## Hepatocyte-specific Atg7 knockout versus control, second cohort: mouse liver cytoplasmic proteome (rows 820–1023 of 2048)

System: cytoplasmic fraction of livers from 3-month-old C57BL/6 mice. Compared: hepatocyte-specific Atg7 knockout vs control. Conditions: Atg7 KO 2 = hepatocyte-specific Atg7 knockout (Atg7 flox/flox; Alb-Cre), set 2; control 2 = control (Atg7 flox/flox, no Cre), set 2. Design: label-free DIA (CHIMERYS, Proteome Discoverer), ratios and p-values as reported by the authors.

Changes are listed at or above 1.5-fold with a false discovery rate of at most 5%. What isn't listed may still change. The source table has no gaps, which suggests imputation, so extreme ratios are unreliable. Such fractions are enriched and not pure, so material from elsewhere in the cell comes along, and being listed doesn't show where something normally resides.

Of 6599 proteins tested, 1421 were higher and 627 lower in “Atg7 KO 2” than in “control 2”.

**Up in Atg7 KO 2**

| Gene | Accession | Name | Factor | q |
| --- | --- | --- | --- | --- |
| Coro1a | O89053 | Coronin-1A | 4.2-fold | 0.04 |
| Gsta1 | P13745 | Glutathione S-transferase A1 | 4.2-fold | 4e-08 |
| Gga3 | Q8BMI3 | ADP-ribosylation factor-binding protein GGA3 | 4.2-fold | 0.004 |
| Eef1akmt1 | Q9CY45 | EEF1A lysine methyltransferase 1 | 4.2-fold | 0.003 |
| Ubap1 | Q8BH48 | Ubiquitin-associated protein 1 | 4.2-fold | 0.0001 |
| Dtnbp1 | Q91WZ8 | Dysbindin | 4.2-fold | 0.008 |
| Ppp1r18 | Q8BQ30 | Phostensin | 4.2-fold | 0.04 |
| Rtf1 | A2AQ19 | RNA polymerase-associated protein RTF1 homolog | 4.2-fold | 7e-05 |
| Nhsl3 | A2A7S8 | NHS-like protein 3 | 4.1-fold | 0.002 |
| Nsmaf | O35242 | Protein FAN | 4.1-fold | 0.0003 |
| Crtc3 | Q91X84 | CREB-regulated transcription coactivator 3 | 4.1-fold | 0.03 |
| Anxa1 | P10107 | Annexin A1 | 4.1-fold | 0.0003 |
| Atg4a | Q8C9S8 | Cysteine protease ATG4A | 4.1-fold | 1e-05 |
| Gtpbp3 | Q923K4 | 5-taurinomethyluridine-[tRNA] synthase subunit GTPB3, mitochondrial | 4.1-fold | 0.003 |
| Tmub1 | Q9JMG3 | Transmembrane and ubiquitin-like domain-containing protein 1 | 4.1-fold | 0.004 |
| Smcr8 | Q3UMB5 | Guanine nucleotide exchange protein SMCR8 | 4.1-fold | 0.0004 |
| Jmjd7 | P0C872 | Bifunctional peptidase and (3S)-lysyl hydroxylase Jmjd7 | 4.1-fold | 0.0004 |
| Tor1a | Q9ER39 | Torsin-1A | 4.1-fold | 1e-07 |
| Arb2a | Q3TNH5 | Cotranscriptional regulator ARB2A | 4.1-fold | 0.007 |
| Bloc1s4 | Q8VED2 | Biogenesis of lysosome-related organelles complex 1 subunit 4 | 4.1-fold | 9e-08 |
| Pea15 | Q62048 | Astrocytic phosphoprotein PEA-15 | 4.1-fold | 0.001 |
| Cnot8 | Q9D8X5 | CCR4-NOT transcription complex subunit 8 | 4.1-fold | 0.03 |
| Epg5 | Q80TA9 | Ectopic P granules protein 5 homolog | 4.1-fold | 2e-07 |
| Tor3a | Q9ER38 | Torsin-3A | 4.1-fold | 0.0003 |
| Map3k5 | O35099 | Mitogen-activated protein kinase kinase kinase 5 | 4-fold | 0.0003 |
| Reps2 | Q80XA6 | RalBP1-associated Eps domain-containing protein 2 | 4-fold | 0.01 |
| Ulk1 | O70405 | Serine/threonine-protein kinase ULK1 | 4-fold | 0.0009 |
| Lum | P51885 | Lumican | 4-fold | 0.002 |
| Tex2 | Q6ZPJ0 | Testis-expressed protein 2 | 4-fold | 1e-08 |
| Tmx3 | Q8BXZ1 | Protein disulfide-isomerase TMX3 | 4-fold | 8e-07 |
| Samd4b | Q80XS6 | Protein Smaug homolog 2 | 4-fold | 0.03 |
| Klc1 | O88447 | Kinesin light chain 1 | 4-fold | 0.003 |
| Yipf4 | Q8C407 | Protein YIPF4 | 4-fold | 2e-07 |
| Prg4 | Q9JM99 | Proteoglycan 4 | 4-fold | 0.003 |
| Accs | A2AIG8 | 1-aminocyclopropane-1-carboxylate synthase-like protein 1 | 4-fold | 0.01 |
| Acox2 | Q9QXD1 | Peroxisomal acyl-coenzyme A oxidase 2 | 4-fold | 3e-07 |
| Nfkb2 | Q9WTK5 | Nuclear factor NF-kappa-B p100 subunit | 4-fold | 0.04 |
| Stap2 | Q8R0L1 | Signal-transducing adaptor protein 2 | 4-fold | 0.04 |
| Lyve1 | Q8BHC0 | Lymphatic vessel endothelial hyaluronic acid receptor 1 | 4-fold | 0.001 |
| Slc37a2 | Q9WU81 | Glucose-6-phosphate exchanger SLC37A2 | 3.9-fold | 0.0003 |
| Hprt1 | P00493 | Hypoxanthine-guanine phosphoribosyltransferase | 3.9-fold | 0.0001 |
| Cdc42ep1 | Q91W92 | Cdc42 effector protein 1 | 3.9-fold | 0.04 |
| Bnip2 | O54940 | BCL2/adenovirus E1B 19 kDa protein-interacting protein 2 | 3.9-fold | 0.005 |
| C1qa | P98086 | Complement C1q subcomponent subunit A | 3.9-fold | 0.0008 |
| Tmpo | Q61029 | Lamina-associated polypeptide 2, isoforms beta/delta/epsilon/gamma | 3.9-fold | 7e-07 |
| Eif2ak4 | Q9QZ05 | eIF-2-alpha kinase GCN2 | 3.9-fold | 0.006 |
| Ces1 | Q8VCC2 | Liver carboxylesterase 1 | 3.9-fold | 2e-06 |
| C1qb | P14106 | Complement C1q subcomponent subunit B | 3.9-fold | 0.008 |
| Tgm2 | P21981 | Protein-glutamine gamma-glutamyltransferase 2 | 3.9-fold | 0.0001 |
| Gls | D3Z7P3 | Glutaminase kidney isoform, mitochondrial | 3.9-fold | 0.01 |
| H2-T23 | P06339 | H-2 class I histocompatibility antigen, D-37 alpha chain | 3.9-fold | 0.0003 |
| Kpna2 | P52293 | Importin subunit alpha-1 | 3.8-fold | 0.0003 |
| Slc12a9 | Q99MR3 | Solute carrier family 12 member 9 | 3.8-fold | 0.0008 |
| S100a8 | P27005 | Protein S100-A8 | 3.8-fold | 0.0009 |
| Tbcel | Q8C5W3 | Tubulin-specific chaperone cofactor E-like protein | 3.8-fold | 7e-08 |
| Ckb | Q04447 | Creatine kinase B-type | 3.8-fold | 0.002 |
| Mapk3 | Q63844 | Mitogen-activated protein kinase 3 | 3.8-fold | 4e-05 |
| Tmem82 | Q8R115 | Transmembrane protein 82 | 3.8-fold | 4e-07 |
| Myh10 | Q61879 | Myosin-10 | 3.8-fold | 0.006 |
| Bcat2 | O35855 | Branched-chain-amino-acid aminotransferase, mitochondrial | 3.8-fold | 0.003 |
| Ptprc | P06800 | Receptor-type tyrosine-protein phosphatase C | 3.8-fold | 0.009 |
| Elp6 | Q8BK75 | Elongator complex protein 6 | 3.8-fold | 0.0001 |
| Akt1s1 | Q9D1F4 | Proline-rich AKT1 substrate 1 | 3.8-fold | 8e-05 |
| Paox | Q8C0L6 | Peroxisomal N(1)-acetyl-spermine/spermidine oxidase | 3.8-fold | 0.006 |
| Src | P05480 | Proto-oncogene tyrosine-protein kinase Src | 3.8-fold | 0.0006 |
| Rcn3 | Q8BH97 | Reticulocalbin-3 | 3.8-fold | 0.04 |
| Tapbpl | Q8VD31 | Tapasin-related protein | 3.8-fold | 0.006 |
| Nap1l1 | P28656 | Nucleosome assembly protein 1-like 1 | 3.8-fold | 4e-07 |
| Irgq | Q8VIM9 | Immunity-related GTPase family Q protein | 3.8-fold | 0.002 |
| Strbp | Q91WM1 | Spermatid perinuclear RNA-binding protein | 3.8-fold | 0.006 |
| Rel | P15307 | Proto-oncogene c-Rel | 3.7-fold | 0.008 |
| Nt5c3a | Q9D020 | Cytosolic 5'-nucleotidase 3A | 3.7-fold | 2e-05 |
| Tgfbi | P82198 | Transforming growth factor-beta-induced protein ig-h3 | 3.7-fold | 0.006 |
| Cers6 | Q8C172 | Ceramide synthase 6 | 3.7-fold | 0.002 |
| Ero1a | Q8R180 | ERO1-like protein alpha | 3.7-fold | 2e-08 |
| Apbb1ip | Q8R5A3 | Amyloid beta A4 precursor protein-binding family B member 1-interacting protein | 3.7-fold | 0.02 |
| Wdr73 | Q9CWR1 | Integrator complex assembly factor WDR73 | 3.7-fold | 0.002 |
| F12 | Q80YC5 | Coagulation factor XII | 3.7-fold | 8e-05 |
| Poglut1 | Q8BYB9 | Protein O-glucosyltransferase 1 | 3.7-fold | 6e-05 |
| Rdh11 | Q9QYF1 | Retinol dehydrogenase 11 | 3.7-fold | 0.001 |
| Plscr1 | Q9JJ00 | Phospholipid scramblase 1 | 3.7-fold | 1e-05 |
| Pgrmc1 | O55022 | Membrane-associated progesterone receptor component 1 | 3.7-fold | 6e-09 |
| Golt1b | Q9CR60 | Vesicle transport protein GOT1B | 3.7-fold | 1e-07 |
| Epdr1 | Q99M71 | Mammalian ependymin-related protein 1 | 3.6-fold | 0.001 |
| Pla2g4a | P47713 | Cytosolic phospholipase A2 | 3.6-fold | 0.01 |
| Prkci | Q62074 | Protein kinase C iota type | 3.6-fold | 1e-05 |
| Ubl4a | P21126 | Ubiquitin-like protein 4A | 3.6-fold | 0.005 |
| Vill | Q91YD6 | Villin-like protein | 3.6-fold | 0.003 |
| Trafd1 | Q3UDK1 | TRAF-type zinc finger domain-containing protein 1 | 3.6-fold | 0.01 |
| Hps5 | P59438 | BLOC-2 complex member HPS5 | 3.6-fold | 0.0005 |
| Tfrc | Q62351 | Transferrin receptor protein 1 | 3.6-fold | 0.0006 |
| Actr5 | Q80US4 | Actin-related protein 5 | 3.6-fold | 0.002 |
| Mospd3 | Q8BGG6 | Motile sperm domain-containing protein 3 | 3.6-fold | 0.004 |
| Pfn2 | Q9JJV2 | Profilin-2 | 3.6-fold | 6e-06 |
| Cnpy4 | Q8BQ47 | Protein canopy homolog 4 | 3.6-fold | 0.0002 |
| Cbfb | Q08024 | Core-binding factor subunit beta | 3.6-fold | 0.02 |
| Bloc1s3 | Q5U5M8 | Biogenesis of lysosome-related organelles complex 1 subunit 3 | 3.6-fold | 1e-05 |
| Ugp2 | Q91ZJ5 | UTP--glucose-1-phosphate uridylyltransferase | 3.6-fold | 2e-08 |
| Ctss | O70370 | Cathepsin S | 3.5-fold | 0.004 |
| Fbxo6 | Q9QZN4 | F-box only protein 6 | 3.5-fold | 6e-07 |
| Cfdp1 | O88271 | Craniofacial development protein 1 | 3.5-fold | 0.01 |
| Flna | Q8BTM8 | Filamin-A | 3.5-fold | 0.006 |

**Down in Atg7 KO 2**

| Gene | Protein id | Protein name | Factor | q |
| --- | --- | --- | --- | --- |
| Ak2 | Q9WTP6 | Adenylate kinase 2, mitochondrial | 1.9-fold | 8e-06 |
| Insr | P15208 | Insulin receptor | 1.9-fold | 0.03 |
| Pdia5 | Q921X9 | Protein disulfide-isomerase A5 | 1.9-fold | 0.001 |
| Abcf3 | Q8K268 | ATP-binding cassette sub-family F member 3 | 1.9-fold | 0.0002 |
| Ndufa12 | Q7TMF3 | NADH dehydrogenase [ubiquinone] 1 alpha subcomplex subunit 12 | 1.9-fold | 0.001 |
| Acadl | P51174 | Long-chain specific acyl-CoA dehydrogenase, mitochondrial | 1.9-fold | 0.009 |
| Mrpl2 | Q9D773 | Large ribosomal subunit protein uL2m | 1.9-fold | 0.009 |
| Mtfr1l | Q9CWE0 | Mitochondrial fission regulator 1-like | 1.9-fold | 0.0006 |
| Dcxr | Q91X52 | L-xylulose reductase | 1.9-fold | 0.0004 |
| Abcb8 | Q9CXJ4 | Mitochondrial potassium channel ATP-binding subunit | 1.9-fold | 0.001 |
| Aldh9a1 | Q9JLJ2 | 4-trimethylaminobutyraldehyde dehydrogenase | 1.9-fold | 0.003 |
| Dera | Q91YP3 | Deoxyribose-phosphate aldolase | 1.8-fold | 2e-05 |
| Stk16 | O88697 | Serine/threonine-protein kinase 16 | 1.8-fold | 0.03 |
| Sec61a1 | P61620 | Protein transport protein Sec61 subunit alpha isoform 1 | 1.8-fold | 6e-06 |
| Mrps9 | Q9D7N3 | Small ribosomal subunit protein uS9m | 1.8-fold | 0.001 |
| Ndufv2 | Q9D6J6 | NADH dehydrogenase [ubiquinone] flavoprotein 2, mitochondrial | 1.8-fold | 0.008 |
| Aldh16a1 | Q571I9 | Aldehyde dehydrogenase family 16 member A1 | 1.8-fold | 8e-05 |
| Fcgrt | Q61559 | IgG receptor FcRn large subunit p51 | 1.8-fold | 0.04 |
| Ddx46 | Q569Z5 | Probable ATP-dependent RNA helicase DDX46 | 1.8-fold | 0.01 |
| Cpt1a | P97742 | Carnitine O-palmitoyltransferase 1, liver isoform | 1.8-fold | 9e-06 |
| Taco1 | Q8K0Z7 | Translational activator of cytochrome c oxidase 1 | 1.8-fold | 4e-06 |
| Rpl10a | P53026 | Large ribosomal subunit protein uL1 | 1.8-fold | 1e-05 |
| Man2b1 | O09159 | Lysosomal alpha-mannosidase | 1.8-fold | 5e-05 |
| Ndufa10 | Q99LC3 | NADH dehydrogenase [ubiquinone] 1 alpha subcomplex subunit 10, mitochondrial | 1.8-fold | 0.005 |
| Hsd17b11 | Q9EQ06 | Estradiol 17-beta-dehydrogenase 11 | 1.8-fold | 0.0005 |
| Dhrs1 | Q99L04 | Dehydrogenase/reductase SDR family member 1 | 1.8-fold | 8e-06 |
| Gcn1 | E9PVA8 | Stalled ribosome sensor GCN1 | 1.8-fold | 0.0003 |
| Gpx1 | P11352 | Glutathione peroxidase 1 | 1.8-fold | 6e-05 |
| Ndufs1 | Q91VD9 | NADH-ubiquinone oxidoreductase 75 kDa subunit, mitochondrial | 1.8-fold | 0.007 |
| Klkb1 | P26262 | Plasma kallikrein | 1.8-fold | 0.02 |
| Septin2 | P42208 | Septin-2 | 1.8-fold | 0.002 |
| Tpd52l1 | O54818 | Tumor protein D53 | 1.8-fold | 0.0001 |
| Siae | P70665 | Sialate O-acetylesterase | 1.8-fold | 0.0004 |
| Ndufa13 | Q9ERS2 | NADH dehydrogenase [ubiquinone] 1 alpha subcomplex subunit 13 | 1.8-fold | 0.005 |
| Mt-Cyb | P00158 | Cytochrome b | 1.8-fold | 0.002 |
| Uqcrc2 | Q9DB77 | Cytochrome b-c1 complex subunit 2, mitochondrial | 1.8-fold | 0.0007 |
| Rpl7 | P14148 | Large ribosomal subunit protein uL30 | 1.8-fold | 1e-07 |
| Scpep1 | Q920A5 | Retinoid-inducible serine carboxypeptidase | 1.8-fold | 0.02 |
| Acadvl | P50544 | Very long-chain specific acyl-CoA dehydrogenase, mitochondrial | 1.8-fold | 2e-05 |
| Pnpla8 | Q8K1N1 | Calcium-independent phospholipase A2-gamma | 1.8-fold | 0.0003 |
| Hagh | Q99KB8 | Hydroxyacylglutathione hydrolase, mitochondrial | 1.8-fold | 6e-05 |
| Lonp2 | Q9DBN5 | Lon protease homolog 2, peroxisomal | 1.8-fold | 0.03 |
| Pcca | Q91ZA3 | Propionyl-CoA carboxylase alpha chain, mitochondrial | 1.8-fold | 3e-06 |
| Ndufb10 | Q9DCS9 | NADH dehydrogenase [ubiquinone] 1 beta subcomplex subunit 10 | 1.8-fold | 0.004 |
| Tmem126a | Q9D8Y1 | Transmembrane protein 126A | 1.8-fold | 0.005 |
| Ndufb9 | Q9CQJ8 | NADH dehydrogenase [ubiquinone] 1 beta subcomplex subunit 9 | 1.8-fold | 0.02 |
| Ndufb3 | Q9CQZ6 | NADH dehydrogenase [ubiquinone] 1 beta subcomplex subunit 3 | 1.7-fold | 0.005 |
| Ndufa9 | Q9DC69 | NADH dehydrogenase [ubiquinone] 1 alpha subcomplex subunit 9, mitochondrial | 1.7-fold | 0.005 |
| Gna11 | P21278 | Guanine nucleotide-binding protein subunit alpha-11 | 1.7-fold | 0.01 |
| Ndufb4 | Q9CQC7 | NADH dehydrogenase [ubiquinone] 1 beta subcomplex subunit 4 | 1.7-fold | 0.03 |
| Cpt2 | P52825 | Carnitine O-palmitoyltransferase 2, mitochondrial | 1.7-fold | 0.0002 |
| Slc25a20 | Q9Z2Z6 | Mitochondrial carnitine/acylcarnitine carrier protein | 1.7-fold | 0.002 |
| Abhd14b | Q8VCR7 | Putative protein-lysine deacylase ABHD14B | 1.7-fold | 4e-06 |
| Immp1l | Q9CQU8 | Mitochondrial inner membrane protease subunit 1 | 1.7-fold | 0.01 |
| Plbd1 | Q8VCI0 | Phospholipase B-like 1 | 1.7-fold | 0.003 |
| Aldh8a1 | Q8BH00 | 2-aminomuconic semialdehyde dehydrogenase | 1.7-fold | 0.0001 |
| Tspan9 | Q8BJU2 | Tetraspanin-9 | 1.7-fold | 0.01 |
| Slc25a44 | Q8BGF9 | Solute carrier family 25 member 44 | 1.7-fold | 0.03 |
| Fah | P35505 | Fumarylacetoacetase | 1.7-fold | 1e-05 |
| Manba | Q8K2I4 | Beta-mannosidase | 1.7-fold | 0.02 |
| Qdpr | Q8BVI4 | Dihydropteridine reductase | 1.7-fold | 4e-05 |
| Mtarc1 | Q9CW42 | Mitochondrial amidoxime-reducing component 1 | 1.7-fold | 0.002 |
| Sars2 | Q9JJL8 | Serine--tRNA ligase, mitochondrial | 1.7-fold | 7e-05 |
| Rpl8 | P62918 | Large ribosomal subunit protein uL2 | 1.7-fold | 0.0001 |
| Poldip2 | Q91VA6 | Polymerase delta-interacting protein 2 | 1.7-fold | 3e-06 |
| Echs1 | Q8BH95 | Enoyl-CoA hydratase, mitochondrial | 1.7-fold | 0.0002 |
| Mfn2 | Q80U63 | Mitofusin-2 | 1.7-fold | 0.0005 |
| Ndufs7 | Q9DC70 | NADH dehydrogenase [ubiquinone] iron-sulfur protein 7, mitochondrial | 1.7-fold | 0.01 |
| Ivd | Q9JHI5 | Isovaleryl-CoA dehydrogenase, mitochondrial | 1.7-fold | 3e-05 |
| Pals2 | Q9JLB0 | Protein PALS2 | 1.7-fold | 0.001 |
| Shmt2 | Q9CZN7 | Serine hydroxymethyltransferase, mitochondrial | 1.7-fold | 1e-07 |
| Rpl18a | P62717 | Large ribosomal subunit protein eL20 | 1.7-fold | 3e-06 |
| Eci1 | P42125 | Enoyl-CoA delta isomerase 1, mitochondrial | 1.7-fold | 7e-05 |
| Dap3 | Q9ER88 | Small ribosomal subunit protein mS29 | 1.7-fold | 0.01 |
| Bdh1 | Q80XN0 | D-beta-hydroxybutyrate dehydrogenase, mitochondrial | 1.7-fold | 0.003 |
| Eea1 | Q8BL66 | Early endosome antigen 1 | 1.7-fold | 0.002 |
| Ndufs3 | Q9DCT2 | NADH dehydrogenase [ubiquinone] iron-sulfur protein 3, mitochondrial | 1.7-fold | 0.01 |
| Ndufa2 | Q9CQ75 | NADH dehydrogenase [ubiquinone] 1 alpha subcomplex subunit 2 | 1.7-fold | 0.03 |
| Pard3 | Q99NH2 | Partitioning defective 3 homolog | 1.7-fold | 0.04 |
| Rpl35 | Q6ZWV7 | Large ribosomal subunit protein uL29 | 1.7-fold | 4e-06 |
| Ndufs2 | Q91WD5 | NADH dehydrogenase [ubiquinone] iron-sulfur protein 2, mitochondrial | 1.7-fold | 0.01 |
| Them4 | Q3UUI3 | Acyl-coenzyme A thioesterase THEM4 | 1.7-fold | 0.0004 |
| Gpam | Q61586 | Glycerol-3-phosphate acyltransferase 1, mitochondrial | 1.7-fold | 0.008 |
| Bphl | Q8R164 | Serine hydrolase BPHL | 1.7-fold | 0.0003 |
| Shpk | Q9D5J6 | Sedoheptulokinase | 1.7-fold | 0.0005 |
| Xrcc6 | P23475 | X-ray repair cross-complementing protein 6 | 1.7-fold | 0.01 |
| Ttc38 | A3KMP2 | Tetratricopeptide repeat protein 38 | 1.7-fold | 2e-05 |
| Ndufs5 | Q99LY9 | NADH dehydrogenase [ubiquinone] iron-sulfur protein 5 | 1.7-fold | 0.02 |
| Acat1 | Q8QZT1 | Acetyl-CoA acetyltransferase, mitochondrial | 1.7-fold | 0.02 |
| Mrpl21 | Q9D1N9 | Large ribosomal subunit protein bL21m | 1.7-fold | 0.02 |
| Srp14 | P16254 | Signal recognition particle 14 kDa protein | 1.7-fold | 0.006 |
| Yars2 | Q8BYL4 | Tyrosine--tRNA ligase, mitochondrial | 1.7-fold | 1e-05 |
| Ndufv1 | Q91YT0 | NADH dehydrogenase [ubiquinone] flavoprotein 1, mitochondrial | 1.7-fold | 0.03 |
| Uqcr10 | Q8R1I1 | Cytochrome b-c1 complex subunit 9 | 1.7-fold | 0.01 |
| Mrps33 | Q9D2R8 | Small ribosomal subunit protein mS33 | 1.7-fold | 0.01 |
| Atp1a1 | Q8VDN2 | Sodium/potassium-transporting ATPase subunit alpha-1 | 1.7-fold | 0.0004 |
| Grpel1 | Q99LP6 | GrpE protein homolog 1, mitochondrial | 1.7-fold | 0.005 |
| Pccb | Q99MN9 | Propionyl-CoA carboxylase beta chain, mitochondrial | 1.7-fold | 7e-05 |
| Xpnpep3 | B7ZMP1 | Xaa-Pro aminopeptidase 3 | 1.7-fold | 0.0007 |
| Yme1l1 | O88967 | ATP-dependent zinc metalloprotease YME1L1 | 1.7-fold | 0.03 |
| Ndufs8 | Q8K3J1 | NADH dehydrogenase [ubiquinone] iron-sulfur protein 8, mitochondrial | 1.7-fold | 0.03 |
| Ndrg2 | Q9QYG0 | Protein NDRG2 | 1.7-fold | 8e-06 |